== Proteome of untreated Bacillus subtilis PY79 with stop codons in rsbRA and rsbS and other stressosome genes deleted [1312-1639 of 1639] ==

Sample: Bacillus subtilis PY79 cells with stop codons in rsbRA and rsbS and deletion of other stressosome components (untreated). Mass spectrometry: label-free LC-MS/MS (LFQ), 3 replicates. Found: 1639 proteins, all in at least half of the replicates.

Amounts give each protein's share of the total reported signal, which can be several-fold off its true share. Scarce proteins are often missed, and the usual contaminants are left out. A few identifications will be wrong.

1312. yjkB (Putative ABC transporter ATP-binding protein YjkB)  29 ppm, seen in 2 of 3
1313. yeaA (Uncharacterized protein YeaA)  29 ppm
1314. ecfA (Energy-coupling factor transporter ATP-binding protein EcfA1)  29 ppm
1315. oppD (Oligopeptide transport ATP-binding protein OppD)  29 ppm
1316. yxlC (Uncharacterized protein YxlC)  29 ppm
1317. yvcA (Putative lipoprotein YvcA)  28 ppm
1318. ywfO (Uncharacterized protein YwfO)  28 ppm
1319. coaA (Pantothenate kinase)  28 ppm
1320. med (Transcriptional activator protein med)  28 ppm
1321. yclP (Petrobactin import ATP-binding protein YclP)  28 ppm
1322. ywjG (Uncharacterized protein YwjG)  28 ppm
1323. fadR (Fatty acid metabolism regulator protein)  28 ppm, seen in 2 of 3
1324. sigH (RNA polymerase sigma-H factor)  27 ppm
1325. fdhD (Sulfur carrier protein FdhD)  27 ppm
1326. rsbQ (Sigma factor SigB regulation protein RsbQ)  27 ppm
1327. iolI (Inosose isomerase)  27 ppm
1328. ywrC (Uncharacterized HTH-type transcriptional regulator YwrC)  27 ppm
1329. araR (Arabinose metabolism transcriptional repressor)  27 ppm
1330. cobB (NAD-dependent protein deacetylase)  27 ppm
1331. argG (Argininosuccinate synthase)  27 ppm
1332. yjzI/yoyH (Uncharacterized protein YjzI)  27 ppm
1333. yhbF (Uncharacterized protein YhbF)  27 ppm
1334. tdk (Thymidine kinase)  27 ppm
1335. gamR (HTH-type transcriptional repressor GamR)  27 ppm
1336. yxjL (Uncharacterized transcriptional regulatory protein YxjL)  26 ppm
1337. rarA (Replication-associated recombination protein A)  26 ppm
1338. tagB (Teichoic acid glycerol-phosphate primase)  26 ppm
1339. glcT (PtsGHI operon antiterminator)  26 ppm
1340. bsaA (Glutathione peroxidase homolog BsaA)  26 ppm
1341. motA (Motility protein A)  26 ppm
1342. yugP (Putative membrane protease YugP)  26 ppm
1343. yozE (UPF0346 protein YozE)  26 ppm, seen in 2 of 3
1344. ogt (Methylated-DNA--protein-cysteine methyltransferase, constitutive)  26 ppm
1345. divIB (Cell division protein DivIB)  26 ppm
1346. yuxH (Uncharacterized protein YuxH)  26 ppm
1347. yybR (Uncharacterized HTH-type transcriptional regulator YybR)  26 ppm, seen in 2 of 3
1348. yacP (Uncharacterized protein YacP)  26 ppm
1349. tcyP (L-cystine uptake protein TcyP)  26 ppm
1350. purS (Phosphoribosylformylglycinamidine synthase subunit PurS)  26 ppm
1351. sbcC (Nuclease SbcCD subunit C)  26 ppm
1352. yshE (UPF0719 transmembrane protein YshE)  26 ppm
1353. pstS (Phosphate-binding protein PstS)  25 ppm
1354. ylxM (UPF0122 protein YlxM)  25 ppm
1355. ldh (L-lactate dehydrogenase)  25 ppm
1356. thrZ (Threonine--tRNA ligase 2)  25 ppm
1357. ywqA (Putative ATP-dependent helicase/translocase YwqA)  25 ppm
1358. ygaC (Nucleoside triphosphate/diphosphate phosphatase)  25 ppm
1359. tyrA (Prephenate dehydrogenase)  25 ppm
1360. cah (Cephalosporin-C deacetylase)  25 ppm
1361. bglC (Aryl-phospho-beta-D-glucosidase BglC)  25 ppm
1362. minJ (Cell division topological determinant MinJ)  25 ppm
1363. ctsR (Transcriptional regulator CtsR)  25 ppm
1364. yczG (Uncharacterized HTH-type transcriptional regulator YczG)  25 ppm
1365. mecB (Adapter protein MecA 2)  25 ppm, seen in 2 of 3
1366. gmuD (6-phospho-beta-glucosidase GmuD)  25 ppm
1367. yrdA (Uncharacterized protein YrdA)  24 ppm
1368. spxH (ClpXP adapter protein SpxH)  24 ppm, seen in 2 of 3
1369. fliT (Flagellar protein FliT)  24 ppm
1370. yezE (Uncharacterized HTH-type transcriptional regulator YezE)  24 ppm
1371. ywqB (Uncharacterized protein YwqB)  24 ppm
1372. moeB (Molybdopterin-synthase adenylyltransferase)  24 ppm
1373. rghR (HTH-type transcriptional repressor RghR)  24 ppm
1374. resC (Cytochrome c biogenesis protein ResC)  24 ppm, seen in 2 of 3
1375. uvrC (UvrABC system protein C)  24 ppm
1376. flgK (Flagellar hook-associated protein 1)  24 ppm
1377. yfiR (Uncharacterized HTH-type transcriptional regulator YfiR)  24 ppm
1378. ytcD (Uncharacterized HTH-type transcriptional regulator YtcD)  24 ppm
1379. rsgI (Anti-sigma-I factor RsgI)  24 ppm
1380. addA (ATP-dependent helicase/nuclease subunit A)  24 ppm
1381. glpQ (Glycerophosphodiester phosphodiesterase)  23 ppm
1382. flhO (Flagellar hook-basal body complex protein FlhO)  23 ppm
1383. kduI (4-deoxy-L-threo-5-hexosulose-uronate ketol-isomerase)  23 ppm
1384. ctaA (Heme A synthase)  23 ppm
1385. ecfAB (Energy-coupling factor transporter ATP-binding protein EcfA2)  23 ppm
1386. ribE (Riboflavin synthase)  23 ppm, seen in 2 of 3
1387. coaE (Dephospho-CoA kinase)  23 ppm
1388. ywcC (Uncharacterized HTH-type transcriptional regulator YwcC)  23 ppm
1389. pbpH (Penicillin-binding protein H)  23 ppm
1390. yneB (Resolvase homolog YneB)  23 ppm
1391. dnaE (DNA polymerase III subunit alpha)  23 ppm
1392. ydbI (Putative transport protein YdbI)  23 ppm
1393. yhzB (Uncharacterized protein YhzB)  23 ppm
1394. yceG (Uncharacterized protein YceG)  23 ppm
1395. yhgD (Uncharacterized HTH-type transcriptional regulator YhgD)  23 ppm
1396. fliK (Probable flagellar hook-length control protein)  23 ppm, seen in 2 of 3
1397. purD (Phosphoribosylamine--glycine ligase)  23 ppm
1398. rpmE2 (Large ribosomal subunit protein bL31B)  22 ppm
1399. yqaE (Uncharacterized HTH-type transcriptional regulator YqaE)  22 ppm, seen in 2 of 3
1400. rapB (Response regulator aspartate phosphatase B)  22 ppm
1401. yrbC (Probable transcriptional regulatory protein YrbC)  22 ppm
1402. dsdA (Probable D-serine dehydratase)  22 ppm
1403. ywaC (GTP pyrophosphokinase YwaC)  22 ppm
1404. ywqD (Tyrosine-protein kinase YwqD)  22 ppm
1405. pnbA (Para-nitrobenzyl esterase)  22 ppm
1406. pgpH (Cyclic-di-AMP phosphodiesterase PgpH)  22 ppm
1407. ytlQ (Uncharacterized protein YtlQ)  22 ppm
1408. ywhC (Putative zinc metalloprotease YwhC)  22 ppm, seen in 2 of 3
1409. yhfO (Uncharacterized N-acetyltransferase YhfO)  22 ppm, seen in 2 of 3
1410. yqiK (Uncharacterized protein YqiK)  22 ppm
1411. yfhB (Uncharacterized isomerase YfhB)  22 ppm
1412. thiL (Thiamine-monophosphate kinase)  22 ppm
1413. ydgK (Uncharacterized MFS-type transporter YdgK)  22 ppm, seen in 2 of 3
1414. yjcS (Uncharacterized protein YjcS)  21 ppm
1415. menC (o-succinylbenzoate synthase)  21 ppm
1416. yrvJ (Putative N-acetylmuramoyl-L-alanine amidase YrvJ)  21 ppm
1417. flgM (Negative regulator of flagellin synthesis)  21 ppm
1418. gamP (PTS system glucosamine-specific EIICBA component)  21 ppm
1419. yknZ (Uncharacterized ABC transporter permease YknZ)  21 ppm
1420. pssA (CDP-diacylglycerol--serine O-phosphatidyltransferase)  21 ppm, seen in 2 of 3
1421. cssR (Transcriptional regulatory protein CssR)  21 ppm
1422. ytoI (Uncharacterized protein YtoI)  21 ppm
1423. queG (Epoxyqueuosine reductase)  21 ppm
1424. mrpG (Na(+)/H(+) antiporter subunit G)  21 ppm
1425. rapG (Regulatory protein RapG)  21 ppm
1426. addB (ATP-dependent helicase/deoxyribonuclease subunit B)  21 ppm
1427. lytT (Sensory transduction protein LytT)  21 ppm
1428. yhxA (Uncharacterized aminotransferase YhxA)  21 ppm
1429. artP (Arginine-binding extracellular protein ArtP)  21 ppm
1430. rsbX (Phosphoserine phosphatase RsbX)  21 ppm
1431. aimA (Glutamate/serine transporter AimA)  20 ppm
1432. mprF (Phosphatidylglycerol lysyltransferase)  20 ppm
1433. mtlR (Transcriptional regulator MtlR)  20 ppm
1434. ybfK (Carboxylesterase YbfK)  20 ppm
1435. tagA (N-acetylglucosaminyldiphosphoundecaprenol N-acetyl-beta-D-mannosaminyltransferase)  20 ppm
1436. yycI (Two-component system WalR/WalK regulatory protein YycI)  20 ppm
1437. tlpB (Methyl-accepting chemotaxis protein TlpB)  20 ppm
1438. ytrP (Uncharacterized protein YtrP)  20 ppm, seen in 2 of 3
1439. ydjH (UPF0603 protein YdjH)  20 ppm
1440. ykqA (Putative gamma-glutamylcyclotransferase YkqA)  20 ppm
1441. tilS (tRNA(Ile)-lysidine synthase)  20 ppm
1442. yxdJ (Transcriptional regulatory protein YxdJ)  20 ppm, seen in 2 of 3
1443. yobK (Immunity protein YobK)  20 ppm, seen in 2 of 3
1444. opuD (Glycine betaine transporter OpuD)  20 ppm, seen in 2 of 3
1445. ykyB (Uncharacterized protein YkyB)  20 ppm, seen in 2 of 3
1446. yfjD (Uncharacterized lipoprotein YfjD)  19 ppm
1447. yydI (Probable peptide export ATP-binding protein YydI)  19 ppm
1448. xylA (Xylose isomerase)  19 ppm
1449. yvgK (Uncharacterized protein YvgK)  19 ppm
1450. ybzH (Uncharacterized HTH-type transcriptional regulator YbzH)  19 ppm
1451. sacT (SacPA operon antiterminator)  19 ppm
1452. helD (DNA helicase IV)  19 ppm
1453. iolD (3D-(3,5/4)-trihydroxycyclohexane-1,2-dione hydrolase)  19 ppm
1454. ydjP (AB hydrolase superfamily protein YdjP)  19 ppm
1455. dnmA (DNA methyltransferase A)  19 ppm
1456. yvyF (Uncharacterized protein YvyF)  19 ppm
1457. zosA (Zinc-transporting ATPase)  19 ppm
1458. ydaB (Putative acyl--CoA ligase YdaB)  19 ppm
1459. ysmA (Uncharacterized protein YsmA)  19 ppm, seen in 2 of 3
1460. ycgE (Uncharacterized HTH-type transcriptional regulator YcgE)  19 ppm
1461. exuR (Probable HTH-type transcriptional repressor ExuR)  19 ppm
1462. yddR (UPF0173 protein YddR)  19 ppm
1463. fni (Isopentenyl-diphosphate delta-isomerase)  19 ppm
1464. nucA (DNA-entry nuclease)  19 ppm
1465. gbsA (Betaine aldehyde dehydrogenase)  19 ppm, seen in 2 of 3
1466. tlpC (Methyl-accepting chemotaxis protein TlpC)  18 ppm, seen in 2 of 3
1467. yqhQ (Uncharacterized protein YqhQ)  18 ppm
1468. exoA (Exodeoxyribonuclease)  18 ppm
1469. yqgN (Uncharacterized protein YqgN)  18 ppm, seen in 2 of 3
1470. ydeI (Uncharacterized protein YdeI)  18 ppm, seen in 2 of 3
1471. yaaR (Uncharacterized protein YaaR)  18 ppm, seen in 2 of 3
1472. ktrA (Ktr system potassium uptake protein A)  18 ppm
1473. ykuU (Putative peroxiredoxin YkuU)  18 ppm, seen in 2 of 3
1474. yncB (Endonuclease YncB)  18 ppm, seen in 2 of 3
1475. scpA (Segregation and condensation protein A)  18 ppm
1476. ywqH (Protein YwqH)  18 ppm
1477. gcvPA (Probable glycine dehydrogenase (decarboxylating) subunit 1)  18 ppm
1478. pksS (Polyketide biosynthesis cytochrome P450 PksS)  18 ppm
1479. purQ (Phosphoribosylformylglycinamidine synthase subunit PurQ)  18 ppm, seen in 2 of 3
1480. proG (Pyrroline-5-carboxylate reductase 3)  18 ppm
1481. sbcD (Nuclease SbcCD subunit D)  18 ppm
1482. comP (Sensor histidine kinase ComP)  18 ppm
1483. fra (Intracellular iron chaperone frataxin)  18 ppm
1484. dnaB (Replicative helicase loading/DNA remodeling protein DnaB)  17 ppm
1485. yunD (Uncharacterized metallophosphoesterase YunD)  17 ppm
1486. licA (Lichenan-specific phosphotransferase enzyme IIA component)  17 ppm
1487. ydbT (UPF0699 transmembrane protein YdbT)  17 ppm
1488. thiN (Thiamine pyrophosphokinase)  17 ppm
1489. cpaA (Putative Na(+)/H(+) antiporter YjbQ)  17 ppm, seen in 2 of 3
1490. ribD (Riboflavin biosynthesis protein RibD)  17 ppm
1491. flhP (Flagellar hook-basal body complex protein FlhP)  17 ppm
1492. yqbC (Uncharacterized protein YqbC)  17 ppm
1493. ykyA (Uncharacterized lipoprotein YkyA)  17 ppm
1494. ygaD (Putative multidrug export ATP-binding/permease protein YgaD)  17 ppm, seen in 2 of 3
1495. flgL (Flagellar hook-associated protein 3)  17 ppm
1496. yfkJ (Low molecular weight protein-tyrosine-phosphatase YfkJ)  17 ppm
1497. licT (Transcription antiterminator LicT)  17 ppm, seen in 2 of 3
1498. czrA (HTH-type transcriptional repressor CzrA)  17 ppm, seen in 2 of 3
1499. cysI (Sulfite reductase [NADPH] hemoprotein beta-component)  17 ppm
1500. yjzH (Uncharacterized protein YjzH)  17 ppm
1501. gutB (Sorbitol dehydrogenase)  16 ppm
1502. nagB (Glucosamine-6-phosphate deaminase 1)  16 ppm, seen in 2 of 3
1503. bceA (Bacitracin export ATP-binding protein BceA)  16 ppm
1504. pyrP (Uracil permease)  16 ppm
1505. yvcP (Uncharacterized transcriptional regulatory protein YvcP)  16 ppm
1506. ytzB (Uncharacterized protein YtzB)  16 ppm
1507. recU (Holliday junction resolvase RecU)  16 ppm
1508. rapJ (Response regulator aspartate phosphatase J)  16 ppm
1509. cysL (HTH-type transcriptional regulator CysL)  16 ppm, seen in 2 of 3
1510. ilvD (Dihydroxy-acid dehydratase)  16 ppm
1511. yvsH (Putative arginine/ornithine antiporter)  16 ppm, seen in 2 of 3
1512. yfhO (Uncharacterized protein YfhO)  16 ppm
1513. ylqG (Uncharacterized protein YlqG)  15 ppm
1514. ytlP (RNA 2',3'-cyclic phosphodiesterase)  15 ppm
1515. gntR (Gluconate operon transcriptional repressor)  15 ppm
1516. hrcA (Heat-inducible transcription repressor HrcA)  15 ppm
1517. ydjA (Type II restriction enzyme BsuMI component YdjA)  15 ppm
1518. dabA (Probable inorganic carbon transporter subunit DabA)  15 ppm
1519. efeU (Iron permease EfeU)  15 ppm, seen in 2 of 3
1520. ytkK (Putative oxidoreductase YtkK)  15 ppm
1521. cysJ (Sulfite reductase [NADPH] flavoprotein alpha-component)  15 ppm
1522. yvyI (Putative mannose-6-phosphate isomerase YvyI)  15 ppm
1523. yitS (DegV domain-containing protein YitS)  15 ppm
1524. yeaD (Uncharacterized protein YeaD)  15 ppm
1525. rocE (Amino-acid permease RocE)  15 ppm, seen in 2 of 3
1526. ccrZ (Cell cycle regulator CcrZ)  15 ppm
1527. liaR (Transcriptional regulatory protein LiaR)  15 ppm, seen in 2 of 3
1528. rnhA (14.7 kDa ribonuclease H-like protein)  15 ppm
1529. gbsB (Choline dehydrogenase)  14 ppm
1530. ycbR (Uncharacterized protein YcbR)  14 ppm, seen in 2 of 3
1531. yqcG (Toxin YqcG)  14 ppm
1532. mta (HTH-type transcriptional activator mta)  14 ppm
1533. yvcN (Uncharacterized acetyltransferase YvcN)  14 ppm, seen in 2 of 3
1534. rapC (Regulatory protein RapC)  14 ppm
1535. yjcD (Putative ATP-dependent DNA helicase YjcD)  14 ppm
1536. fadH (Probable 2,4-dienoyl-CoA reductase [(2E)-enoyl-CoA-producing])  14 ppm
1537. yisK (Oxaloacetate tautomerase YisK)  14 ppm
1538. yqiR (Putative sigma L-dependent transcriptional regulator YqiR)  14 ppm
1539. ywqI (Protein YwqI)  14 ppm
1540. yhjH (Uncharacterized HTH-type transcriptional regulator YhjH)  14 ppm
1541. yczJ (Uncharacterized protein YczJ)  14 ppm, seen in 2 of 3
1542. oppC (Oligopeptide transport system permease protein OppC)  14 ppm
1543. sat (Sulfate adenylyltransferase)  14 ppm
1544. yojK (Uncharacterized UDP-glucosyltransferase YojK)  14 ppm
1545. yybG (Uncharacterized protein YybG)  14 ppm
1546. rtp (Replication termination protein)  13 ppm, seen in 2 of 3
1547. tdh (L-threonine 3-dehydrogenase)  13 ppm
1548. ydeJ (Uncharacterized lipoprotein YdeJ)  13 ppm
1549. yybA (Uncharacterized HTH-type transcriptional regulator YybA)  13 ppm, seen in 2 of 3
1550. metE (5-methyltetrahydropteroyltriglutamate--homocysteine methyltransferase)  13 ppm
1551. yfiT (Putative metal-dependent hydrolase YfiT)  13 ppm, seen in 2 of 3
1552. hutM (Putative histidine permease)  13 ppm, seen in 2 of 3
1553. yoeD (Uncharacterized protein YoeD)  13 ppm, seen in 2 of 3
1554. yqjA (Uncharacterized protein YqjA)  13 ppm
1555. artM (Arginine transport ATP-binding protein ArtM)  13 ppm
1556. tyrS2 (Tyrosine--tRNA ligase 2)  13 ppm, seen in 2 of 3
1557. flgC (Flagellar basal-body rod protein FlgC)  12 ppm
1558. yueE (Putative phosphohydrolase YueE)  12 ppm, seen in 2 of 3
1559. ganA (Beta-galactosidase GanA)  12 ppm, seen in 2 of 3
1560. yplP (Putative sigma L-dependent transcriptional regulator YplP)  12 ppm
1561. malK (Sensor histidine kinase MalK)  12 ppm
1562. albA (Antilisterial bacteriocin subtilosin biosynthesis protein AlbA)  12 ppm
1563. maeA (NAD-dependent malic enzyme 2)  12 ppm
1564. yjbO (Uncharacterized RNA pseudouridine synthase YjbO)  12 ppm, seen in 2 of 3
1565. ycgL (Uncharacterized protein YcgL)  12 ppm
1566. ypeP (Uncharacterized protein YpeP)  12 ppm
1567. ydfI (Transcriptional regulatory protein YdfI)  11 ppm, seen in 2 of 3
1568. darB (Cyclic di-AMP receptor B)  11 ppm, seen in 2 of 3
1569. yvdC (Uncharacterized protein YvdC)  11 ppm, seen in 2 of 3
1570. yitH (Uncharacterized N-acetyltransferase YitH)  11 ppm, seen in 2 of 3
1571. comQ (Tryptophan prenyltransferase ComQ)  11 ppm, seen in 2 of 3
1572. yjcM (Uncharacterized protein YjcM)  11 ppm
1573. rapD (Regulatory protein RapD)  11 ppm
1574. yisP (Farnesyl diphosphate phosphatase YisP)  11 ppm
1575. pchR (HTH-type transcriptional regulator PchR)  10 ppm, seen in 2 of 3
1576. melR (HTH-type transcriptional repressor MelR)  10 ppm
1577. thiG (Thiazole synthase)  10 ppm, seen in 2 of 3
1578. bacG (NADPH-dependent reductase BacG)  10 ppm
1579. yvbW (Uncharacterized amino acid permease YvbW)  10 ppm, seen in 2 of 3
1580. yhfF (Uncharacterized protein YhfF)  10 ppm
1581. galM (Aldose 1-epimerase)  10 ppm
1582. yvaG (Uncharacterized oxidoreductase YvaG)  10 ppm, seen in 2 of 3
1583. yxeI (Penicillin V acylase)  10 ppm
1584. yvaF (Uncharacterized HTH-type transcriptional regulator YvaF)  9.8 ppm
1585. xkdG (Putative prophage capsid protein XkdG)  9.5 ppm, seen in 2 of 3
1586. rsbT (Serine/threonine-protein kinase RsbT)  9.3 ppm
1587. clsA (Major cardiolipin synthase ClsA)  9.3 ppm, seen in 2 of 3
1588. gluP (Rhomboid protease GluP)  9.2 ppm
1589. yueF (Putative transport protein YueF)  9.2 ppm, seen in 2 of 3
1590. ydhK (Uncharacterized protein YdhK)  9.1 ppm
1591. ywgB (Putative HTH-type transcriptional regulator YwgB)  9.1 ppm, seen in 2 of 3
1592. cstA (Peptide transporter CstA)  9.1 ppm, seen in 2 of 3
1593. mhqD (Putative hydrolase MhqD)  9.1 ppm
1594. ywrF (Uncharacterized protein YwrF)  9.1 ppm
1595. iolJ (6-phospho-5-dehydro-2-deoxy-D-gluconate aldolase)  9.1 ppm, seen in 2 of 3
1596. yuxL (Uncharacterized peptidase YuxL)  9 ppm
1597. yfkC (Uncharacterized MscS family protein YfkC)  8.9 ppm, seen in 2 of 3
1598. fliH (Probable flagellar assembly protein FliH)  8.8 ppm, seen in 2 of 3
1599. ycbL (Uncharacterized transcriptional regulatory protein YcbL)  8.8 ppm
1600. ydjG (Uncharacterized protein YdjG)  8.6 ppm, seen in 2 of 3
1601. yyaQ (Uncharacterized protein YyaQ)  8.5 ppm
1602. nfi (Endonuclease V)  8.3 ppm, seen in 2 of 3
1603. ydgJ (Uncharacterized HTH-type transcriptional regulator YdgJ)  8.2 ppm
1604. sigV (RNA polymerase sigma factor SigV)  8.2 ppm, seen in 2 of 3
1605. tenA (Aminopyrimidine aminohydrolase)  8.2 ppm, seen in 2 of 3
1606. lytD (Beta-N-acetylglucosaminidase)  8.2 ppm
1607. ywrB (Uncharacterized transporter YwrB)  8.2 ppm, seen in 2 of 3
1608. ilvA (L-threonine dehydratase biosynthetic IlvA)  8.1 ppm
1609. cssS (Sensor histidine kinase CssS)  8 ppm, seen in 2 of 3
1610. yozI (Uncharacterized protein YozI)  7.6 ppm, seen in 2 of 3
1611. padC (Phenolic acid decarboxylase PadC)  7.5 ppm
1612. skfB (Sporulation killing factor maturation protein SkfB)  7.4 ppm
1613. yvcR (Uncharacterized ABC transporter ATP-binding protein YvcR)  7.3 ppm, seen in 2 of 3
1614. rfbB (dTDP-glucose 4,6-dehydratase)  7.3 ppm
1615. iolE (Inosose dehydratase)  7.2 ppm
1616. glxK (Glycerate kinase)  7.2 ppm, seen in 2 of 3
1617. ylxF (FlaA locus 22.9 kDa protein)  7.1 ppm, seen in 2 of 3
1618. pyrAA (Carbamoyl phosphate synthase pyrimidine-specific small chain)  7.1 ppm, seen in 2 of 3
1619. yvcQ (Sensor histidine kinase YvcQ)  7 ppm, seen in 2 of 3
1620. kinC (Sporulation kinase C)  6.9 ppm, seen in 2 of 3
1621. resB (Cytochrome c biogenesis protein ResB)  6.8 ppm, seen in 2 of 3
1622. yheN (Putative polysaccharide deacetylase YheN)  6.5 ppm, seen in 2 of 3
1623. yxbC (Uncharacterized protein YxbC)  6.5 ppm, seen in 2 of 3
1624. murQ (N-acetylmuramic acid 6-phosphate etherase)  6.4 ppm, seen in 2 of 3
1625. gsiB (Glucose starvation-inducible protein B)  6.3 ppm, seen in 2 of 3
1626. opuCA (Glycine betaine/carnitine/choline transport ATP-binding protein OpuCA)  6.1 ppm
1627. gspA (General stress protein A)  5.9 ppm
1628. ywcH (Uncharacterized protein YwcH)  5.5 ppm, seen in 2 of 3
1629. albC (Putative ABC transporter ATP-binding protein AlbC)  5.3 ppm, seen in 2 of 3
1630. ytpA (Phospholipase YtpA)  5.2 ppm, seen in 2 of 3
1631. cueR (HTH-type transcriptional regulator CueR)  4.8 ppm, seen in 2 of 3
1632. yhjG (Uncharacterized aromatic compound monooxygenase YhjG)  3.9 ppm, seen in 2 of 3
1633. yukJ (Uncharacterized protein YukJ)  3.3 ppm, seen in 2 of 3
1634. oxdC (Oxalate decarboxylase OxdC)  2.3 ppm, seen in 2 of 3
1635. yfkM (General stress protein 18)  1.8 ppm, seen in 2 of 3
1636. yjbC (Putative acetyltransferase YjbC)  1.8 ppm
1637. yjgC (Probable oxidoreductase YjgC)  1.7 ppm
1638. ohrB (Organic hydroperoxide resistance protein OhrB)  1.1 ppm, seen in 2 of 3
1639. acsA (Acetyl-coenzyme A synthetase)  1.1 ppm